Title: BTLA-associated proteins in mouse CD4+ effector T cells 5 minutes after pervanadate

Endogenous BTLA bearing a Twin-Strep-tag was affinity-purified from mouse CD4+ effector T cells after 5 minutes of pervanadate treatment. Pervanadate inhibits tyrosine phosphatases, producing widespread tyrosine phosphorylation much like strong receptor signalling. Wild-type cells with untagged BTLA, processed in the same way, serve as the background control.

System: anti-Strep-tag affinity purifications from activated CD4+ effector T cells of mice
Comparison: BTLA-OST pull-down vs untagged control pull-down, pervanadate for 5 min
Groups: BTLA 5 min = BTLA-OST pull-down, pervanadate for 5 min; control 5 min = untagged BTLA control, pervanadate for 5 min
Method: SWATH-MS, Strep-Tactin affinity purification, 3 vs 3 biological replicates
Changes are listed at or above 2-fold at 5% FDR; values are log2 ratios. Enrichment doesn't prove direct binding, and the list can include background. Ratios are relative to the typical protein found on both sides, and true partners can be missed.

Of 292 proteins compared, 3 were enriched.

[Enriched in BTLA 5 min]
gene,protein name,log2 fold change,replicates agreeing,q
Ptpn6,Tyrosine-protein phosphatase non-receptor type 6,+7.9,3/3,0.0003
Grb2,Growth factor receptor-bound protein 2,+3.7,3/3,0.01

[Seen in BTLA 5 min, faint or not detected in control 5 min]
gene,name,replicates detected
Btla,B- and T-lymphocyte attenuator,3/3

Besides BTLA itself, the phosphatase SHP-1 (Ptpn6), with a very large enrichment, and the adaptor GRB2 are specifically enriched. This fits the view that phosphorylated BTLA mainly recruits SHP-1.